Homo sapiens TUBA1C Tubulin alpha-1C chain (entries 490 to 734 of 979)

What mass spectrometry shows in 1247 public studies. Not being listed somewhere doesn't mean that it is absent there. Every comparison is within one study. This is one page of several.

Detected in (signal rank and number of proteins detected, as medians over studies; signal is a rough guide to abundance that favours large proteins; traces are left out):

- glioblastoma stem cells; no. 800 of 2900 (2 studies, 690 to 900)
- kidney cortex; no. 1000 of 4600 (2 studies, 660 to 1400)
- teratoma; no. 880 of 3400 (1 study)
- OE19 cells; no. 860 of 3200 (1 study)
- placental villi; no. 860 of 3200 (1 study)
- SK-N-BE(2) cells; no. 1300 of 7600 (1 study)
- skin organoid epidermis; no. 1300 of 7100 (1 study)
- cortical plate; no. 770 of 2600 (1 study)
- HFF-1 cells; no. 1000 of 4700 (4 studies, 230 to 3400)
- liver; no. 1100 of 4700 (17 studies, middle half 710 to 1300)
- circulating osteoprogenitor cells; no. 820 of 2900 (1 study)
- RD cells; no. 1400 of 7700 (2 studies, 490 to 2200)
- pancreatic tumor; no. 1400 of 7600 (3 studies, 26 to 3700)
- sputum; no. 590 of 1400 (2 studies, 140 to 1000)
- esophageal epithelium; no. 800 of 2500 (1 study)
- dermal microvascular endothelial cells; no. 1300 of 6700 (2 studies, 11 to 2600)
- tear fluid; no. 880 of 3000 (5 studies, 190 to 2000)
- sonicate fluid; no. 840 of 2700 (1 study)
- HFFF-TERT fibroblasts; no. 1300 of 6900 (2 studies, 760 to 1900)
- saliva (microbial community with Homo sapiens); no. 540 of 1100 (1 study)
- myoblasts; no. 950 of 3400 (1 study)
- HFFF-TERT fibroblasts (Homo sapiens with Vaccinia virus); no. 1400 of 6900 (2 studies, 730 to 2000)
- kidney; no. 890 of 3000 (7 studies, 24 to 1700)
- fibroblasts (Homo sapiens with human cytomegalovirus); no. 1300 of 6600 (1 study)
- H9 embryonic stem cells; no. 1100 of 4600 (1 study)
- THP-1 cells (Homo sapiens with Mycobacterium marinum); no. 940 of 3100 (1 study)
- C-28/I2 cells; no. 1100 of 3800 (1 study)
- AC16 cells; no. 1400 of 6500 (2 studies, 280 to 2500)
- trophectoderm stem cells; no. 940 of 3000 (1 study)
- SNU-387 cells; no. 1400 of 6300 (2 studies, 5 to 2700)
- lung tumor; no. 1200 of 4700 (5 studies, 570 to 4200)
- hepatocyte spheroids; no. 980 of 3200 (3 studies, 580 to 1600)
- peripheral blood leukemia cells; no. 1300 of 5600 (3 studies, 790 to 1700)
- GAMG cells; no. 1500 of 7000 (2 studies, 1100 to 1800)
- jejunal enteroids; no. 1400 of 6700 (1 study)
- lung adenocarcinoma cells; no. 1500 of 7100 (2 studies, 1300 to 1700)
- AC16 cells (Homo sapiens with Severe acute respiratory syndrome coronavirus 2); no. 1200 of 4400 (1 study)
- hepatocytes; no. 1100 of 4100 (5 studies, 180 to 3000)
- Calu-3 cells; no. 1500 of 7400 (2 studies, 780 to 2300)
- trophoblast stem cells; no. 1300 of 5200 (2 studies, 650 to 1900)
- infrarenal aorta; no. 870 of 2300 (1 study)
- NCI-H292 cells; no. 810 of 2000 (1 study)
- colon organoids; no. 950 of 2800 (2 studies, 220 to 1700)
- Mono-Mac-6 cells; no. 1400 of 6000 (1 study)
- high-grade glioma; no. 1200 of 4600 (1 study)
- activated CD4+ T cells; no. 1100 of 3400 (1 study)
- Caco-2 cells (Homo sapiens with Severe acute respiratory syndrome coronavirus 2); no. 1300 of 5100 (4 studies, 500 to 2000)
- iPSC-derived neurons; no. 1500 of 6600 (5 studies, 280 to 2700)
- HFFF-TERT fibroblasts (Homo sapiens with Human betaherpesvirus 5); no. 1600 of 7000 (2 studies, 1500 to 1600)
- HK-2 cells (Homo sapiens with Severe acute respiratory syndrome coronavirus 2); no. 1200 of 4300 (1 study)
- NCI-H1650 cells; no. 1100 of 3300 (1 study)
- pancreatic cancer cell lines; no. 1100 of 3500 (1 study)
- thyroid gland; no. 1200 of 4000 (1 study)
- neural progenitor cells; no. 1300 of 4400 (2 studies, 810 to 1700)
- pericytes; no. 1600 of 6500 (1 study)
- SU-DIPGXIII cells; no. 1000 of 2600 (1 study)
- monocyte-derived macrophages; no. 1500 of 5700 (7 studies, 10 to 3000)
- iPSC-derived microglia; no. 1400 of 4800 (4 studies, 65 to 3700)
- RCC4 cells; no. 1600 of 6300 (1 study)
- NUGC cells; no. 930 of 2200 (1 study)
- 3D bone model; no. 1100 of 3300 (1 study)
- MKN45 cells; no. 980 of 2400 (1 study)
- low-grade serous ovarian carcinoma cell lines; no. 1500 of 5500 (1 study)
- colorectal tumor; no. 1400 of 5100 (4 studies, 28 to 1500)
- HFFF2 cells; no. 1600 of 6700 (1 study)
- OSU-CLL cells; no. 590 of 840 (1 study)
- UT-7 cells; no. 1600 of 5900 (1 study)
- H460 cells; no. 1100 of 3000 (1 study)
- EOL-1 cells; no. 1600 of 5900 (1 study)
- 293T cells; no. 1500 of 5400 (2 studies, 1200 to 1800)
- endothelial cells; no. 1400 of 4300 (1 study)
- HFFF2 cells (Homo sapiens with Human betaherpesvirus 5); no. 1700 of 6800 (1 study)
- primary hepatocytes; no. 1500 of 4900 (3 studies, 500 to 2100)
- OCI-AML5 cells; no. 1600 of 5900 (1 study)
- PL-21 cells; no. 1600 of 5700 (1 study)
- AML cells; no. 1600 of 5700 (3 studies, 110 to 3100)
- ventricular zone; no. 1100 of 2600 (1 study)
- 293T cells (Homo sapiens with Severe acute respiratory syndrome coronavirus 2); no. 1900 of 7600 (1 study)
- NB4 cells; no. 1700 of 6000 (1 study)
- LNCaP-abl cells; no. 940 of 1900 (1 study)
- SKOV3-IP1 cells; no. 1700 of 6300 (1 study)
- bladder cancer cell lines; no. 1500 of 4900 (1 study)
- HEL92.1.7 cells; no. 1700 of 5800 (1 study)
- NUGC-4 cells; no. 1100 of 2300 (1 study)
- MM6 cells; no. 1700 of 5900 (1 study)
- Huh-7 Lunet cells; no. 1200 of 2700 (1 study)
- MV4-11 cells; no. 1700 of 6000 (5 studies, 280 to 2300)
- SaOS-2 cells; no. 1700 of 5400 (2 studies, 1300 to 2000)
- SeAx cells; no. 1300 of 3500 (1 study)
- myoblasts (Homo sapiens with Zika virus); no. 1300 of 3300 (1 study)
- thoracic aorta; no. 1900 of 6800 (1 study)
- prostate tumor orthograft (Homo sapiens with Mus musculus); no. 1200 of 3000 (1 study)
- OCI-AML2 cells; no. 1700 of 5200 (2 studies, 1400 to 1900)
- testicular peritubular cells; no. 780 of 1200 (1 study)
- RT-112 cells; no. 1200 of 2600 (1 study)
- jejunal mucosa; no. 1900 of 6400 (1 study)
- HFF-1 cells (Homo sapiens with Monkeypox virus); no. 1300 of 3000 (1 study)
- kidney organoids; no. 1400 of 3800 (2 studies, 1100 to 1800)
- pericytes (Homo sapiens with Severe acute respiratory syndrome coronavirus 2); no. 1900 of 6500 (1 study)
- SD-1 cells; no. 1800 of 5700 (1 study)
- microglia; no. 2000 of 7200 (1 study)
- ERα-CALUX cells; no. 1700 of 4700 (1 study)
- PLB-985 cells; no. 1900 of 5900 (1 study)
- ovarian clear cell carcinoma cells; no. 1900 of 6100 (1 study)
- ML-2 cells; no. 1900 of 5800 (1 study)
- OCI-AML3 cells; no. 1600 of 4300 (3 studies, 340 to 1800)
- luminal progenitor cells; no. 1900 of 5800 (1 study)
- SKM-1 cells; no. 1900 of 6000 (1 study)
- colon mucosa; no. 1600 of 4000 (2 studies, 1500 to 1600)
- pericytes (Homo sapiens with Human immunodeficiency virus 1 with Severe acute respiratory syndrome coronavirus 2); no. 2000 of 6500 (1 study)
- OKF6/TERT1 cells; no. 1600 of 4100 (1 study)
- proximal tubular epithelial cells; no. 2000 of 6400 (1 study)
- induced regulatory T cells; no. 1500 of 3500 (1 study)
- HSMM-C3 cells; no. 1600 of 4100 (1 study)
- KG-1 cells; no. 2000 of 6000 (1 study)
- embryonic stem cells; no. 2100 of 7100 (6 studies, 1300 to 2600)
- tumor-associated macrophages; no. 1700 of 4700 (2 studies, 110 to 3400)
- acute myeloid leukemia cells; no. 1700 of 4300 (1 study)
- MCF7 and T47D cells; no. 2200 of 7400 (1 study)
- stem cell-derived cardiomyocyte aggregates; no. 1600 of 4000 (1 study)
- peripheral blood AML blasts; no. 1900 of 5500 (1 study)
- C1R cells; no. 1200 of 2200 (1 study)
- SW480 and SW620 cells; no. 1600 of 3700 (1 study)
- iPS cells; no. 1600 of 3800 (4 studies, 880 to 2100)
- H1792 cells; no. 1400 of 2900 (1 study)
- lung; no. 1500 of 3400 (9 studies, middle half 320 to 1900)
- HFE cells; no. 1100 of 1700 (1 study)
- U937 cells; no. 2000 of 5400 (6 studies, 26 to 2500)
- VM-Cub-1 cells; no. 1300 of 2400 (1 study)
- SIG-M5 cells; no. 2100 of 5800 (1 study)
- glomerulus; no. 1200 of 1900 (1 study)
- Kasumi-1 cells; no. 2000 of 5200 (2 studies, 1700 to 2300)
- SNU-C5 cells (Homo sapiens with Escherichia coli); no. 2600 of 9100 (1 study)
- monocytes; no. 1500 of 3000 (3 studies, 930 to 1600)
- colon; no. 1900 of 4400 (3 studies, 42 to 2100)
- cartilage chondrocytes; no. 1600 of 3100 (1 study)
- KG-1a cells; no. 2200 of 6000 (1 study)
- Ewing sarcoma cells; no. 2500 of 7300 (1 study)
- EA.hy926 cells; no. 2600 of 7900 (2 studies, 1600 to 3600)
- NALM-6 cells; no. 2600 of 8100 (1 study)
- internal thoracic artery endothelial cells; no. 1600 of 3000 (1 study)
- ovary; no. 1800 of 3600 (2 studies, 88 to 3400)
- JJN-3 cells; no. 2700 of 8400 (1 study)
- hippocampus; no. 1900 of 4100 (1 study)
- germinal vesicle oocytes; no. 2300 of 6000 (1 study)
- OMM2.3 cells; no. 1700 of 3300 (1 study)
- jejunal enterocytes; no. 2300 of 6200 (1 study)
- NCI-H1975 cells; no. 1600 of 3000 (1 study)
- Expi293F cells; no. 1700 of 3400 (1 study)
- AML blasts; no. 2300 of 5800 (2 studies, 1200 to 3300)
- glioblastoma primary cells; no. 1700 of 3200 (1 study)
- SNU-C5 cells; no. 2700 of 8000 (1 study)
- brown adipocytes; no. 1700 of 3100 (1 study)
- LN-18 cells; no. 1400 of 2300 (1 study)
- monocytes (Homo sapiens with Zika virus); no. 1600 of 2800 (1 study)
- osteoblasts; no. 2600 of 7100 (1 study)
- NCI-H838 cells; no. 1700 of 3100 (1 study)
- NCI-H929 cells; no. 2800 of 8500 (1 study)
- U1 cells (Homo sapiens with Human immunodeficiency virus 1); no. 2500 of 6400 (1 study)
- DAOY cells; no. 2400 of 5900 (2 studies, 220 to 4600)
- RD cells (Homo sapiens with Enterovirus A71); no. 1600 of 2600 (1 study)
- diffuse intrinsic pontine glioma cells; no. 1600 of 2600 (1 study)
- iPSC-derived podocytes; no. 1900 of 3400 (1 study)
- mammary epithelial and breast cancer cell lines; no. 2100 of 4300 (1 study)
- ME-1 cells; no. 2500 of 5800 (1 study)
- astrocytes (Homo sapiens with Severe acute respiratory syndrome coronavirus 2); no. 2500 of 5600 (1 study)
- RH36 cells; no. 2200 of 4300 (1 study)
- 1BR3-hTERT cells; no. 2900 of 7400 (1 study)
- nasal epithelium ALI culture (Homo sapiens with Severe acute respiratory syndrome coronavirus 2); no. 2300 of 4300 (1 study)
- Tig120 fibroblasts; no. 2000 of 3500 (1 study)
- paraganglioma; no. 2000 of 3500 (1 study)
- iPSC-derived retinal pigment epithelium; no. 3000 of 7600 (1 study)
- ABC-1 cells; no. 2000 of 3300 (1 study)
- RS4;11 cells; no. 2700 of 5800 (1 study)
- iPSC-derived cardiac cells; no. 2900 of 6800 (1 study)
- nasal epithelium ALI culture; no. 2400 of 4300 (1 study)
- astrocytes (Homo sapiens with Human immunodeficiency virus 1 with Severe acute respiratory syndrome coronavirus 2); no. 2700 of 5600 (1 study)
- KMS-34 cells; no. 2500 of 4700 (1 study)
- TEX cells; no. 3000 of 6800 (1 study)
- dermal lymphatic endothelial cells; no. 2500 of 4600 (1 study)
- 451Lu cells; no. 2400 of 4000 (1 study)
- lentoid bodies; no. 3600 of 8700 (1 study)
- skin-derived mast cells; no. 2500 of 4100 (1 study)
- mobilized peripheral blood CD34+ cells; no. 3800 of 8300 (1 study)
- HFF-1 cells (Homo sapiens with Human betaherpesvirus 5); no. 3000 of 5100 (1 study)
- HFF cells infected with parasites (Toxoplasma gondii with Homo sapiens); no. 2700 of 4000 (1 study)
- kidney tubules; no. 3000 of 5000 (1 study)
- leukemic stem/progenitor cells; no. 3800 of 7800 (1 study)
- aortic smooth muscle cells; no. 3200 of 5300 (1 study)
- SET-2 cells; no. 3400 of 5900 (1 study)
- mammary xenograft tumor (Homo sapiens with Mus musculus); no. 4100 of 8100 (1 study)
- CD34+ hematopoietic stem/progenitor cells; no. 4000 of 7000 (1 study)
- valve interstitial cells; no. 4200 of 7600 (1 study)
- CD4+CCR6+ T cells; no. 3500 of 5000 (1 study)
- iPSC-derived neural cells; no. 4500 of 8300 (1 study)
- Huh7 cells (Homo sapiens with MERS coronavirus); no. 4100 of 6900 (1 study)
- memory T cells; no. 3700 of 5500 (1 study)
- right atrium; no. 3700 of 5300 (1 study)
- JeKo-1 cells; no. 3800 of 5500 (1 study)
- RC-K8 cells; no. 4500 of 7800 (1 study)
- T-ALL cells; no. 4400 of 7500 (1 study)
- VCaP cells; no. 4300 of 7100 (1 study)
- TT cells; no. 4600 of 8100 (1 study)
- metastatic pancreatic ductal adenocarcinoma tumor; no. 4600 of 7000 (1 study)
- Huh7 cells (Homo sapiens with SARS coronavirus); no. 4500 of 6500 (1 study)
- KYSE-270 cells; no. 5700 of 8300 (1 study)
- prefrontal cortex; no. 5800 of 8500 (1 study)

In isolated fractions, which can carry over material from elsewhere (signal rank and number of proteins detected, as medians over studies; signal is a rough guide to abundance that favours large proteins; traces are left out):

- BEAS-2B cells, cytoplasm; no. 2 of 3800 (1 study)
- foreskin fibroblasts, cytoplasm; no. 3 of 5900 (1 study)
- HEK293F cells, cytoplasm; no. 9 of 5700 (1 study)
- HEK293 cells, polysome fractions 9-10; no. 7 of 2900 (1 study)
- MIA PaCa-2 cells, soluble fraction; no. 6 of 2000 (1 study)
- BEAS-2B cells, nucleus; no. 10 of 3600 (1 study)
- MM.1S cells, cell surface; no. 10 of 2900 (1 study)
- Expi293F cells, extracellular vesicles; no. 10 of 2900 (1 study)
- rhabdomyosarcoma cells, membranes; no. 13 of 4500 (1 study)
- naive pluripotent stem cells, chromatin; no. 15 of 5600 (1 study)
- LNCaP cells, extracellular vesicles; no. 14 of 3800 (1 study)
- brain white matter, myelin; no. 17 of 4600 (1 study)
- pancreatic stellate cells, culture medium; no. 12 of 2100 (1 study)
- AGS cells, extracellular vesicles (Homo sapiens with Helicobacter pylori); no. 11 of 1600 (1 study)
- caudate nucleus, extracellular vesicles; no. 9 of 840 (1 study)
- BJ fibroblasts, protein aggregates; no. 12 of 1500 (1 study)
- AMO-1 cells, cell surface; no. 21 of 3400 (1 study)
- H69AR cells, membranes; no. 11 of 830 (1 study)
- prefrontal cortex, extracellular vesicles; no. 11 of 820 (1 study)
- hippocampus, extracellular vesicles; no. 12 of 870 (1 study)
- MIA PaCa-2 cells, cell surface; no. 15 of 1300 (1 study)
- MRC-5 cells, membranes; no. 20 of 1800 (2 studies, 15 to 25)
- HEK293T cells, microsomes; no. 39 of 6400 (1 study)
- myoblasts, membranes; no. 27 of 3000 (1 study)
- T128 cells, cell surface; no. 26 of 2800 (1 study)
- iPSC-derived cardiac fibroblast matrix, decellularized extracellular matrix; no. 38 of 5700 (1 study)
- KU812 cells, RNA-binding proteome; no. 20 of 1400 (1 study)
- HEK293 cells, polysome fractions 11-20; no. 26 of 2300 (1 study)
- MOLM-13 cells, mitochondria; no. 26 of 2100 (1 study)
- RPE1 cells, DNA-protein cross-links; no. 28 of 2200 (1 study)
- JEG-3 cells, extracellular vesicles (Homo sapiens with Zika virus); no. 25 of 1600 (1 study)
- breast cancer cell lines, culture medium; no. 26 of 1500 (1 study)
- MCF-7 cells, extracellular vesicles; no. 35 of 2300 (2 studies, 19 to 51)
- retinal pigment epithelium, mitochondria-enriched fraction; no. 47 of 4100 (1 study)
- AGS cells, extracellular vesicles; no. 28 of 1400 (1 study)
- PC-3 cells, extracellular vesicles; no. 36 of 2300 (2 studies, 18 to 54)
- breast fibroblasts, extracellular vesicles; no. 35 of 1900 (1 study)
- MIA PaCa-2 cells, culture medium; no. 44 of 2600 (2 studies, 32 to 57)